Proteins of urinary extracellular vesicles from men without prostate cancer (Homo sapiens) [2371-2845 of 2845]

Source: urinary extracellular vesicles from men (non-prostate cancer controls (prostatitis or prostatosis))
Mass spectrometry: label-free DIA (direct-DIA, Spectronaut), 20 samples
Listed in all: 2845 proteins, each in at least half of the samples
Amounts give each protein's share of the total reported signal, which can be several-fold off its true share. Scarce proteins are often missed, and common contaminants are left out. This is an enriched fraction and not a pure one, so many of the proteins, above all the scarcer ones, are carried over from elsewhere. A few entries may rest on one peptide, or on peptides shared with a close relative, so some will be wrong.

2371. SHPK; 65 ppm, usual location: cytoplasm
2372. AZU1; 65 ppm, usual location: cytoplasmic granule membrane
2373. PCSK1N; 65 ppm, usual location: secreted and Golgi
2374. KMO; 64 ppm, usual location: mitochondrion
2375. PAK4; 64 ppm, usual location: cytoplasm
2376. TNC; 64 ppm, usual location: secreted and extracellular space
2377. VWF; 64 ppm, usual location: secreted and extracellular space
2378. MDGA1; 64 ppm, usual location: cell membrane
2379. AIMP1; 64 ppm, usual location: nucleus and cytoplasm
2380. RPS15A; 63 ppm, usual location: cytoplasm and nucleus
2381. KLK10; 63 ppm, usual location: secreted
2382. TFRC; 63 ppm, usual location: cell membrane and melanosome
2383. XYLT1; 63 ppm, usual location: Golgi and secreted
2384. INHBC; 63 ppm, usual location: secreted
2385. CRIPTO/CRIPTO3; 63 ppm, usual location: cell membrane and secreted
2386. ATP8A1; 63 ppm, usual location: cytoplasmic vesicle and secretory vesicle
2387. LY75; 63 ppm, usual location: membrane
2388. PPL; 63 ppm, usual location: cell junction and desmosome
2389. GLCE; 63 ppm, usual location: Golgi
2390. ENPP5; 63 ppm, usual location: secreted and membrane
2391. NEGR1; 63 ppm, usual location: cell membrane
2392. LAMA2; 63 ppm, usual location: secreted and extracellular space
2393. PICALM; 63 ppm, usual location: cell membrane and membrane
2394. GPR155; 63 ppm, usual location: lysosome
2395. COPB1; 63 ppm, usual location: cytoplasm and Golgi
2396. CRISPLD2; 63 ppm, usual location: secreted
2397. PYGL; 63 ppm, usual location: cytoplasm and cytosol
2398. MIA3; 62 ppm, usual location: endoplasmic reticulum
2399. GMFG; 62 ppm
2400. SI; 62 ppm, usual location: apical cell membrane
2401. TRPV5; 62 ppm, usual location: apical cell membrane
2402. IFI30; 62 ppm, usual location: secreted and lysosome
2403. HNRNPA1L3; 62 ppm
2404. SEMA6C; 62 ppm, usual location: cell membrane
2405. CGA; 62 ppm, usual location: secreted
2406. TAOK3; 62 ppm, usual location: cytoplasm and cell membrane
2407. FAS; 62 ppm, usual location: cell membrane and membrane raft
2408. FBLN2; 62 ppm, usual location: secreted and extracellular space
2409. HBE1; 61 ppm
2410. VCAM1; 61 ppm, usual location: cell membrane and secreted
2411. CDC42BPA; 61 ppm, usual location: cytoplasm and cell projection
2412. TAOK1; 61 ppm, usual location: cytoplasm
2413. CALCA; 61 ppm, usual location: secreted
2414. GMPR; 61 ppm
2415. ATXN10; 61 ppm, usual location: cytoplasm and perinuclear region
2416. LRRC47; 61 ppm
2417. F12; 61 ppm, usual location: secreted
2418. SLC2A8; 61 ppm, usual location: cell membrane and cytoplasmic vesicle membrane
2419. RAB32; 61 ppm, usual location: mitochondrion and cytoplasmic vesicle
2420. RPS5; 61 ppm, usual location: cytoplasm and nucleus
2421. F10; 61 ppm, usual location: secreted
2422. CCS; 61 ppm, usual location: cytoplasm
2423. C8B; 60 ppm, usual location: secreted and target cell membrane
2424. SQSTM1; 60 ppm, usual location: cytoplasmic vesicle and autophagosome
2425. HLA-B; 60 ppm, usual location: cell membrane and endoplasmic reticulum
2426. HSD17B14; 60 ppm, usual location: cytoplasm
2427. FCN3; 60 ppm, usual location: secreted
2428. C1QA; 60 ppm, usual location: secreted and cell surface
2429. C1GALT1C1; 60 ppm, usual location: membrane
2430. RBP1; 60 ppm, usual location: cytoplasm and lipid droplet
2431. IGHV3OR16-10; 60 ppm
2432. SERPINB5; 60 ppm, usual location: secreted and extracellular space
2433. COL14A1; 60 ppm, usual location: secreted and extracellular space
2434. HADH; 60 ppm, usual location: mitochondrion
2435. HSPE1; 59 ppm, usual location: mitochondrion
2436. IMPACT; 59 ppm, usual location: cytoplasm
2437. ADK; 59 ppm, usual location: nucleus and cytoplasm
2438. LTBP1; 59 ppm, usual location: secreted and extracellular space
2439. TAX1BP3; 59 ppm, usual location: cytoplasm and nucleus
2440. SYK; 59 ppm, usual location: cell membrane and cytoplasm
2441. NCL; 59 ppm, usual location: nucleus and nucleolus
2442. IGHD; 59 ppm, usual location: secreted and cell membrane
2443. CLC; 59 ppm, usual location: cytoplasm and cytosol
2444. SCAMP2; 59 ppm, usual location: Golgi and recycling endosome membrane
2445. CDH3; 58 ppm, usual location: cell membrane
2446. S100A1; 58 ppm, usual location: cytoplasm and sarcoplasmic reticulum
2447. STK39; 58 ppm, usual location: cytoplasm and nucleus
2448. UBA5; 58 ppm, usual location: cytoplasm and nucleus
2449. TNFSF10; 58 ppm, usual location: cell membrane and secreted
2450. MT1E; 58 ppm
2451. ARCN1; 58 ppm, usual location: cytoplasm and Golgi
2452. ITLN2; 58 ppm, usual location: secreted
2453. XPO7; 58 ppm, usual location: cytoplasm and nucleus
2454. KCNJ1; 58 ppm, usual location: cell membrane
2455. RPL5; 58 ppm, usual location: cytoplasm and nucleus
2456. CDH13; 58 ppm, usual location: cell membrane and cytoplasm
2457. RAB9A; 58 ppm, usual location: cell membrane and endoplasmic reticulum
2458. A4GALT; 58 ppm, usual location: Golgi
2459. RAB43; 58 ppm, usual location: cytoplasmic vesicle and phagosome
2460. EPPK1; 58 ppm, usual location: cytoplasm and cytoskeleton
2461. SPESP1; 57 ppm, usual location: cytoplasmic vesicle and secretory vesicle
2462. FNBP1; 57 ppm, usual location: cytoplasm and cytoskeleton
2463. IL1RN; 57 ppm, usual location: secreted and cytoplasm
2464. KIR2DL1; 57 ppm, usual location: cell membrane
2465. PI3; 57 ppm, usual location: secreted
2466. PI16; 57 ppm, usual location: secreted
2467. CYFIP2; 57 ppm, usual location: cytoplasm and nucleus
2468. FABP5; 57 ppm, usual location: cytoplasm and nucleus
2469. FCER2; 57 ppm, usual location: cell membrane and secreted
2470. STRADB; 57 ppm, usual location: nucleus and cytoplasm
2471. SPTBN1; 57 ppm, usual location: cytoplasm and cytoskeleton
2472. TOR1AIP2; 57 ppm, usual location: endoplasmic reticulum and nucleus
2473. COPS5; 57 ppm, usual location: cytoplasm and cytosol
2474. BPIFB2; 57 ppm, usual location: secreted
2475. CUL3; 57 ppm, usual location: nucleus and Golgi
2476. LAMTOR5; 57 ppm, usual location: lysosome and cytoplasm
2477. MAP4; 57 ppm, usual location: cytoplasm and cytoskeleton
2478. HBG1; 57 ppm
2479. MMP9; 57 ppm, usual location: secreted and extracellular space
2480. TPST1; 56 ppm, usual location: Golgi
2481. NECTIN4; 56 ppm, usual location: cell membrane and cell junction
2482. C1QB; 56 ppm, usual location: secreted and cell surface
2483. HIBCH; 56 ppm, usual location: mitochondrion
2484. REG4; 56 ppm, usual location: secreted
2485. SEMG2; 56 ppm, usual location: secreted
2486. CD44; 56 ppm, usual location: cell membrane and cell projection
2487. MUC13; 56 ppm, usual location: cell membrane and apical cell membrane
2488. MUC6; 56 ppm, usual location: secreted
2489. RAP1GDS1; 55 ppm, usual location: cytoplasm and cytosol
2490. PLCG2; 55 ppm, usual location: membrane raft
2491. SHISA6; 55 ppm, usual location: membrane and postsynaptic density
2492. ENPP4; 55 ppm, usual location: cell membrane
2493. GMFB; 55 ppm
2494. LAMA1; 55 ppm, usual location: secreted and extracellular space
2495. PPP1R21; 55 ppm, usual location: early endosome
2496. CACHD1; 55 ppm, usual location: membrane
2497. FABP7; 55 ppm, usual location: cytoplasm
2498. INHBE; 55 ppm, usual location: secreted
2499. EDDM3A; 55 ppm, usual location: secreted
2500. FNTA; 54 ppm
2501. TC2N; 54 ppm, usual location: nucleus
2502. DOP1B; 54 ppm, usual location: early endosome membrane and Golgi
2503. PLA2G7; 54 ppm, usual location: secreted and extracellular space
2504. OVCH2; 54 ppm, usual location: secreted
2505. HGSNAT; 54 ppm, usual location: lysosome
2506. FERMT2; 54 ppm, usual location: cytoplasm and cell cortex
2507. MEAK7; 54 ppm, usual location: membrane and cytoplasm
2508. RABGGTA; 54 ppm
2509. CYTL1; 54 ppm, usual location: secreted
2510. CRISP1; 54 ppm
2511. TIE1; 53 ppm, usual location: cell membrane
2512. RTN4; 53 ppm, usual location: endoplasmic reticulum and cell membrane
2513. OSCAR; 53 ppm, usual location: secreted and cell membrane
2514. STAT3; 53 ppm
2515. SLC7A8; 53 ppm, usual location: cell membrane and basolateral cell membrane
2516. TACC2; 53 ppm, usual location: cytoplasm and nucleus
2517. TMEM59; 53 ppm, usual location: late endosome membrane and lysosome
2518. SEMA3C; 53 ppm, usual location: secreted
2519. INPP1; 53 ppm
2520. MUC5AC; 53 ppm, usual location: secreted
2521. AFM; 52 ppm, usual location: secreted
2522. NUDT2; 52 ppm
2523. TIMD4; 52 ppm, usual location: cell membrane and secreted
2524. LRRFIP1; 52 ppm, usual location: nucleus and cytoplasm
2525. CHAD; 52 ppm, usual location: secreted and extracellular space
2526. ATP6V1C2; 52 ppm
2527. HEG1; 52 ppm, usual location: cell membrane and cell junction
2528. HBG2; 52 ppm
2529. EIF3CL/EIF3C; 52 ppm, usual location: cytoplasm
2530. CSF1; 52 ppm, usual location: cell membrane and secreted
2531. SPP2; 52 ppm, usual location: secreted
2532. CARMIL1; 52 ppm, usual location: cytoplasm and cytoskeleton
2533. S100A12; 52 ppm, usual location: secreted and cytoplasm
2534. MYO1E; 51 ppm, usual location: cytoplasm and cytoskeleton
2535. KLK13; 51 ppm, usual location: secreted
2536. CRNN; 51 ppm, usual location: cytoplasm
2537. APOM; 51 ppm, usual location: secreted
2538. SMOC2; 51 ppm, usual location: secreted and extracellular space
2539. ZC3HAV1; 51 ppm, usual location: cytoplasm and nucleus
2540. NCAM1; 51 ppm, usual location: cell membrane and secreted
2541. SEC14L2; 51 ppm, usual location: cytoplasm and nucleus
2542. AKAP12; 51 ppm, usual location: cytoplasm and cell cortex
2543. MB; 50 ppm, usual location: cytoplasm and sarcoplasm
2544. LCMT1; 50 ppm
2545. PARP4; 50 ppm, usual location: cytoplasm and nucleus
2546. GFRA2; 50 ppm, usual location: cell membrane
2547. JAML; 50 ppm, usual location: cell membrane and cell junction
2548. SH3GLB2; 50 ppm, usual location: cytoplasm
2549. GATD3; 50 ppm, usual location: mitochondrion
2550. ISG15; 50 ppm, usual location: cytoplasm and secreted
2551. LOX; 49 ppm, usual location: secreted and extracellular space
2552. IGSF3; 49 ppm, usual location: membrane
2553. SLC25A5; 49 ppm, usual location: mitochondrion and membrane
2554. ZBTB8OS; 49 ppm
2555. MLPH; 49 ppm, usual location: cytoplasm
2556. MAP2K2; 49 ppm, usual location: cytoplasm and membrane
2557. KIAA0513; 49 ppm, usual location: cytoplasm
2558. SLC6A6; 49 ppm, usual location: cell membrane
2559. IL1R2; 49 ppm, usual location: secreted and cell membrane
2560. GLYAT; 49 ppm, usual location: mitochondrion
2561. SSC5D; 49 ppm, usual location: secreted and cytoplasm
2562. RAF1/ARAF/BRAF; 49 ppm, usual location: cytoplasm and cell membrane
2563. ROBO2/ROBO1; 49 ppm, usual location: membrane
2564. ESPN; 49 ppm, usual location: cytoplasm and cytoskeleton
2565. DSP; 49 ppm, usual location: cell junction and desmosome
2566. TMEFF2; 48 ppm, usual location: membrane and secreted
2567. PSMB9; 48 ppm, usual location: cytoplasm and nucleus
2568. FKBP5; 48 ppm, usual location: cytoplasm and nucleus
2569. HPR; 48 ppm, usual location: secreted
2570. CISD1; 48 ppm, usual location: mitochondrion
2571. CADM3; 48 ppm, usual location: cell membrane and cell junction
2572. H3C15; 48 ppm, usual location: nucleus and chromosome
2573. XPO1; 48 ppm
2574. SAA4; 48 ppm, usual location: secreted
2575. CSPP1; 48 ppm
2576. C4BPA; 48 ppm, usual location: secreted
2577. DDX19A/DDX19B; 48 ppm, usual location: cytoplasm and nucleus
2578. VPS26B; 48 ppm, usual location: cytoplasm and membrane
2579. VIM; 48 ppm, usual location: cytoplasm and cytoskeleton
2580. CDA; 47 ppm
2581. S100A14; 47 ppm, usual location: cytoplasm
2582. CFP; 47 ppm, usual location: secreted
2583. SLITRK3; 47 ppm, usual location: membrane
2584. ATP9A; 47 ppm, usual location: early endosome membrane and recycling endosome membrane
2585. PRTN3; 47 ppm
2586. SBDS; 47 ppm, usual location: cytoplasm and nucleus
2587. LRRK2; 47 ppm, usual location: cytoplasmic vesicle and perikaryon
2588. DCTN1; 47 ppm, usual location: cytoplasm and cytoskeleton
2589. SLC34A2; 47 ppm, usual location: apical cell membrane
2590. CD93; 47 ppm, usual location: cell membrane
2591. BPI; 47 ppm, usual location: secreted and cytoplasmic granule membrane
2592. IL18BP; 47 ppm, usual location: secreted
2593. IGHV1-24; 46 ppm, usual location: secreted and cell membrane
2594. F5; 46 ppm, usual location: secreted
2595. A2ML1; 46 ppm, usual location: secreted
2596. ROR1; 46 ppm, usual location: membrane and cell projection
2597. WFDC2; 46 ppm, usual location: secreted
2598. PTBP3/PTBP1; 46 ppm
2599. CCL15; 46 ppm, usual location: secreted
2600. BCR; 46 ppm, usual location: postsynaptic density and cell projection
2601. SLC35F2; 46 ppm, usual location: membrane
2602. KIAA0319L; 46 ppm, usual location: cytoplasmic granule membrane and Golgi
2603. B3GNT9; 46 ppm, usual location: Golgi
2604. CA3; 46 ppm, usual location: cytoplasm
2605. PLAUR; 46 ppm, usual location: cell membrane and cell projection
2606. CNTNAP2; 46 ppm, usual location: membrane and cell projection
2607. IL13RA1; 46 ppm, usual location: membrane
2608. PKHD1; 45 ppm, usual location: cell membrane and cytoplasm
2609. ALDH1A3; 45 ppm, usual location: cytoplasm
2610. KIF13B; 45 ppm, usual location: cytoplasm and cytoskeleton
2611. STXBP3; 45 ppm, usual location: cytoplasm and cytosol
2612. EFR3A; 45 ppm, usual location: cell membrane and cytoplasm
2613. NIBAN1; 45 ppm, usual location: cytoplasm and membrane
2614. CKAP5; 45 ppm, usual location: cytoplasm and cytoskeleton
2615. NOTCH2; 45 ppm, usual location: cell membrane and nucleus
2616. PRMT1; 45 ppm, usual location: nucleus and nucleoplasm
2617. CD300C; 45 ppm, usual location: cell membrane
2618. CD99; 44 ppm, usual location: membrane
2619. RSU1; 44 ppm
2620. PSMB10; 44 ppm, usual location: cytoplasm and nucleus
2621. APOB; 44 ppm, usual location: cytoplasm and secreted
2622. RPS10; 44 ppm, usual location: cytoplasm and nucleus
2623. SEC31A; 44 ppm, usual location: cytoplasm and cytoplasmic vesicle
2624. GLDN; 44 ppm, usual location: cell membrane and cell projection
2625. SEMA4D; 44 ppm, usual location: cell membrane
2626. NEU4; 43 ppm, usual location: cell membrane and endoplasmic reticulum
2627. PI15; 43 ppm, usual location: secreted
2628. BPGM; 43 ppm
2629. ACSM2A; 43 ppm, usual location: mitochondrion
2630. HMGB1; 43 ppm, usual location: nucleus and chromosome
2631. ABCE1; 43 ppm, usual location: cytoplasm and mitochondrion
2632. CDH2; 43 ppm, usual location: cell membrane and sarcolemma
2633. SCUBE2; 42 ppm, usual location: secreted and cell surface
2634. SLC35A4; 42 ppm, usual location: mitochondrion
2635. KIR2DL3; 42 ppm, usual location: cell membrane
2636. OSMR; 42 ppm, usual location: membrane
2637. UPK3BL1/UPK3BL2; 42 ppm, usual location: membrane
2638. SHISA7; 42 ppm, usual location: postsynaptic density membrane
2639. SERPINA10; 42 ppm, usual location: secreted
2640. FAT1; 42 ppm, usual location: cell membrane and nucleus
2641. PLEK; 42 ppm
2642. OAS2; 42 ppm, usual location: cytoplasm and perinuclear region
2643. PTPRC; 42 ppm, usual location: cell membrane and membrane raft
2644. DMBT1; 42 ppm, usual location: secreted
2645. HLA-E; 42 ppm, usual location: cell membrane and Golgi
2646. RRAGB/RRAGA; 42 ppm, usual location: cytoplasm and lysosome
2647. SLC39A4; 42 ppm, usual location: cell membrane and recycling endosome membrane
2648. MFAP5; 42 ppm, usual location: secreted and extracellular space
2649. ANO7; 42 ppm, usual location: cell membrane and cell junction
2650. MYH10; 42 ppm, usual location: cell projection and lamellipodium
2651. DIAPH1; 41 ppm, usual location: cell membrane and cell projection
2652. DBI; 41 ppm, usual location: endoplasmic reticulum and Golgi
2653. ADGRL3; 41 ppm
2654. MNDA; 41 ppm, usual location: nucleus and cytoplasm
2655. GLUL; 41 ppm, usual location: cytoplasm and cytosol
2656. HMGB2; 41 ppm, usual location: nucleus and chromosome
2657. TPD52L2; 41 ppm
2658. CKMT1A/CKMT2; 41 ppm, usual location: mitochondrion
2659. LAMC2; 41 ppm, usual location: secreted and extracellular space
2660. ARHGEF16; 41 ppm, usual location: cytoplasm
2661. HTATIP2; 41 ppm, usual location: cytoplasm
2662. PZP; 41 ppm, usual location: secreted
2663. ARG1; 41 ppm, usual location: cytoplasm and cytoplasmic granule
2664. ALOX15B; 40 ppm, usual location: nucleus and cytoplasm
2665. SYT1; 40 ppm, usual location: cytoplasmic vesicle and secretory vesicle membrane
2666. PCDH7; 40 ppm, usual location: cell membrane
2667. ACAN; 40 ppm, usual location: secreted and extracellular space
2668. SLC4A1; 40 ppm, usual location: cell membrane and basolateral cell membrane
2669. CORO1A; 40 ppm, usual location: cytoplasm and cytoskeleton
2670. MIPOL1; 40 ppm
2671. HAL; 40 ppm
2672. ITIH3; 40 ppm, usual location: secreted
2673. PATE4; 40 ppm, usual location: secreted and cytoplasmic vesicle
2674. STC2; 40 ppm, usual location: secreted
2675. SULT2B1; 40 ppm, usual location: cytoplasm and cytosol
2676. CALU; 40 ppm, usual location: endoplasmic reticulum and Golgi
2677. CAMK2G; 40 ppm, usual location: sarcoplasmic reticulum membrane
2678. CYS1; 40 ppm, usual location: cell projection and cilium membrane
2679. SPART; 39 ppm, usual location: cytoplasm and midbody
2680. IGLV4-3; 39 ppm, usual location: secreted and cell membrane
2681. TGFB3; 39 ppm, usual location: secreted and extracellular space
2682. CRP; 39 ppm, usual location: secreted
2683. OPTN; 39 ppm, usual location: cytoplasm and perinuclear region
2684. GRB14; 39 ppm, usual location: cytoplasm and endosome membrane
2685. TOMM40; 39 ppm, usual location: mitochondrion
2686. PEX11B; 39 ppm, usual location: peroxisome
2687. CPNE6; 39 ppm, usual location: cytoplasm and cell membrane
2688. MYO7B; 38 ppm, usual location: cytoplasm and cytoskeleton
2689. ANOS1; 38 ppm, usual location: cell membrane and secreted
2690. TTLL12; 38 ppm, usual location: cytoplasm and midbody
2691. FERMT3; 38 ppm, usual location: cell projection and podosome
2692. VASP; 38 ppm, usual location: cytoplasm and cytoskeleton
2693. SFTPA2/SFTPA1; 38 ppm, usual location: secreted and extracellular space
2694. C4BPB; 38 ppm, usual location: secreted
2695. HUWE1; 38 ppm, usual location: cytoplasm and nucleus
2696. KIF3B; 38 ppm, usual location: cytoplasm and cytoskeleton
2697. BLNK; 38 ppm, usual location: cytoplasm and cell membrane
2698. HLA-DPA1; 38 ppm, usual location: cell membrane and endoplasmic reticulum
2699. RAET1L/RAET1G/ULBP2; 38 ppm, usual location: cell membrane and endoplasmic reticulum
2700. KLC2; 38 ppm, usual location: cytoplasm and cytoskeleton
2701. SERPINB13; 38 ppm, usual location: cytoplasm
2702. SPINK7; 38 ppm, usual location: secreted
2703. APOL1; 38 ppm, usual location: secreted
2704. PCDH19; 38 ppm, usual location: cell membrane
2705. ITGB1BP1; 38 ppm, usual location: nucleus and cytoplasm
2706. MOXD1; 38 ppm, usual location: endoplasmic reticulum
2707. LGALS7; 37 ppm, usual location: cytoplasm and nucleus
2708. SNCG; 37 ppm, usual location: cytoplasm and perinuclear region
2709. CD300LF; 37 ppm, usual location: cell membrane
2710. SERPINB7; 37 ppm, usual location: cytoplasm
2711. MX1; 37 ppm
2712. FABP2; 37 ppm, usual location: cytoplasm
2713. APOC4; 37 ppm, usual location: secreted
2714. SLC2A1; 37 ppm, usual location: cell membrane and melanosome
2715. SCG3; 37 ppm, usual location: cytoplasmic vesicle and secretory vesicle
2716. ACOT1; 37 ppm, usual location: cytoplasm and cytosol
2717. SAA1; 37 ppm, usual location: secreted
2718. HLA-DPB1; 37 ppm, usual location: cell membrane and endoplasmic reticulum
2719. CRACR2A; 37 ppm, usual location: cytoplasm and cytoskeleton
2720. LPA; 37 ppm
2721. OSTF1; 37 ppm, usual location: cytoplasm
2722. ADAMTSL3; 37 ppm, usual location: secreted and extracellular space
2723. PCSK9; 37 ppm, usual location: cytoplasm and secreted
2724. RRBP1; 37 ppm, usual location: endoplasmic reticulum
2725. ITGAM; 37 ppm, usual location: cell membrane and membrane raft
2726. SLC47A2; 37 ppm, usual location: cell membrane and apical cell membrane
2727. MBL2; 37 ppm, usual location: secreted
2728. REG3A; 36 ppm, usual location: secreted
2729. L3HYPDH; 36 ppm
2730. PURB; 36 ppm, usual location: nucleus
2731. IL10RB; 36 ppm, usual location: membrane
2732. LOXL2; 36 ppm, usual location: secreted and extracellular space
2733. COPG1; 36 ppm, usual location: cytoplasm and Golgi
2734. H2AX; 36 ppm, usual location: nucleus and chromosome
2735. EPHA4; 36 ppm, usual location: cell membrane and cell projection
2736. PON3; 36 ppm, usual location: secreted and extracellular space
2737. CTHRC1; 36 ppm, usual location: secreted and extracellular space
2738. SPINK2; 36 ppm
2739. OLFML3; 36 ppm, usual location: secreted
2740. RBP2; 36 ppm, usual location: cytoplasm
2741. CKM; 36 ppm, usual location: cytoplasm
2742. NF2; 35 ppm, usual location: cell projection and filopodium membrane
2743. AHSP; 35 ppm, usual location: cytoplasm
2744. SPINK5; 35 ppm, usual location: secreted
2745. HBM; 35 ppm
2746. SIDT1; 35 ppm, usual location: membrane
2747. ADIRF; 35 ppm, usual location: nucleus
2748. GBP1; 35 ppm, usual location: cytoplasmic vesicle membrane and Golgi
2749. ITGB2; 35 ppm
2750. ITGA6; 35 ppm, usual location: cell membrane
2751. SERPINA11; 35 ppm, usual location: secreted
2752. GPM6A; 35 ppm, usual location: cell membrane and cell projection
2753. NCR1; 35 ppm, usual location: cell membrane
2754. TGM4; 35 ppm
2755. BAG3; 35 ppm, usual location: nucleus and cytoplasm
2756. F13A1; 35 ppm, usual location: cytoplasm and secreted
2757. SLC16A1; 35 ppm, usual location: cell membrane and basolateral cell membrane
2758. DBH; 35 ppm, usual location: cytoplasmic vesicle and secretory vesicle lumen
2759. CCN1; 35 ppm, usual location: secreted
2760. SNRPB2; 35 ppm, usual location: nucleus
2761. TNFSF12; 35 ppm, usual location: cell membrane and secreted
2762. NEFH; 35 ppm, usual location: cytoplasm and cytoskeleton
2763. IVL; 35 ppm, usual location: cytoplasm
2764. ALDH3A1; 34 ppm, usual location: cytoplasm
2765. FHAD1; 34 ppm, usual location: cell projection and cilium
2766. PLXDC1; 34 ppm, usual location: secreted and cell membrane
2767. DSG3; 34 ppm, usual location: cell membrane and cell junction
2768. HID1; 34 ppm, usual location: cytoplasm and Golgi
2769. IGHV4-38-2; 34 ppm, usual location: secreted and cell membrane
2770. PMP2/FABP4; 34 ppm, usual location: cytoplasm
2771. SCUBE1; 34 ppm, usual location: secreted and cell membrane
2772. CRABP2; 34 ppm, usual location: cytoplasm and endoplasmic reticulum
2773. NPDC1; 34 ppm, usual location: membrane
2774. ERBB4; 34 ppm, usual location: cell membrane and nucleus
2775. MUC5B; 34 ppm, usual location: secreted
2776. GOLM2; 34 ppm, usual location: membrane
2777. APMAP; 34 ppm, usual location: membrane
2778. MYO5C; 34 ppm
2779. PRG4; 34 ppm, usual location: secreted
2780. CHIT1; 33 ppm, usual location: secreted and lysosome
2781. DPT; 33 ppm, usual location: secreted and extracellular space
2782. CILK1; 33 ppm, usual location: nucleus and cytoplasm
2783. MGRN1; 33 ppm, usual location: early endosome and cytoplasm
2784. SERPINA12; 33 ppm, usual location: secreted
2785. COL9A1; 33 ppm, usual location: secreted and extracellular space
2786. PAPPA; 33 ppm, usual location: secreted
2787. KLK8; 33 ppm, usual location: secreted and cytoplasm
2788. GNMT; 33 ppm, usual location: cytoplasm
2789. CEACAM7; 33 ppm, usual location: cell membrane and apical cell membrane
2790. F2R; 33 ppm, usual location: cell membrane
2791. PAEP; 33 ppm, usual location: secreted
2792. EPB42; 33 ppm, usual location: cell membrane and cytoplasm
2793. CBX3; 32 ppm, usual location: nucleus
2794. POSTN; 32 ppm, usual location: Golgi and secreted
2795. BACE2; 32 ppm, usual location: cell membrane and Golgi
2796. GASK1A; 32 ppm, usual location: secreted and endoplasmic reticulum
2797. WDR37; 32 ppm, usual location: cytoplasm and nucleus
2798. ABCB6; 32 ppm, usual location: cell membrane and mitochondrion
2799. FGFR4; 32 ppm, usual location: cell membrane and endosome
2800. MMP3; 32 ppm, usual location: secreted and extracellular space
2801. CPNE4; 31 ppm
2802. KLK5; 31 ppm, usual location: secreted
2803. KLK14; 31 ppm, usual location: secreted and extracellular space
2804. CYBB; 31 ppm, usual location: cell membrane
2805. SRPX; 31 ppm, usual location: cell surface
2806. TMED3; 31 ppm, usual location: endoplasmic reticulum and Golgi
2807. FDX1; 31 ppm, usual location: mitochondrion
2808. CDKL3; 31 ppm, usual location: cytoplasm
2809. FCER1G; 31 ppm, usual location: cell membrane
2810. FERMT1; 31 ppm, usual location: cytoplasm and cytoskeleton
2811. MMP1; 30 ppm, usual location: secreted and extracellular space
2812. RNASE7; 30 ppm, usual location: secreted
2813. PRKG2; 30 ppm, usual location: apical cell membrane
2814. PLCB1; 30 ppm, usual location: nucleus and cytoplasm
2815. KLC1; 30 ppm, usual location: cell projection and growth cone
2816. SERPINB10; 30 ppm, usual location: nucleus and cytoplasm
2817. ZFR2; 30 ppm
2818. ASAH2; 29 ppm, usual location: cell membrane and membrane raft
2819. CHI3L2; 29 ppm, usual location: secreted
2820. HAO2; 29 ppm, usual location: peroxisome
2821. TWF2; 29 ppm, usual location: cytoplasm and cytoskeleton
2822. FCSK; 29 ppm
2823. CLIC3; 29 ppm, usual location: nucleus and membrane
2824. METAP1; 29 ppm, usual location: cytoplasm
2825. ELSPBP1; 28 ppm, usual location: secreted
2826. PRB1; 28 ppm
2827. DIAPH2; 28 ppm, usual location: cytoplasm and cytosol
2828. SLC34A3; 28 ppm, usual location: apical cell membrane
2829. SULT6B1; 28 ppm, usual location: cytoplasm and cytosol
2830. COLEC11; 28 ppm, usual location: secreted
2831. SLC9A3; 28 ppm, usual location: apical cell membrane and cell membrane
2832. FGFBP2; 27 ppm, usual location: secreted and extracellular space
2833. COL16A1; 27 ppm, usual location: secreted and extracellular space
2834. HLA-H; 27 ppm, usual location: cell membrane
2835. LYPD6B; 27 ppm, usual location: cell membrane
2836. ADAMTS8; 27 ppm, usual location: secreted and extracellular space
2837. TUFT1; 27 ppm, usual location: secreted
2838. FAM120A; 26 ppm, usual location: cytoplasm and cell membrane
2839. MEGF6; 26 ppm, usual location: secreted
2840. SLAMF1; 26 ppm, usual location: cell membrane and secreted
2841. VAV2; 25 ppm
2842. PAPSS2; 25 ppm
2843. LAIR2; 24 ppm, usual location: secreted
2844. DYRK2; 22 ppm, usual location: cytoplasm and nucleus
2845. STK38; 21 ppm, usual location: nucleus and cytoplasm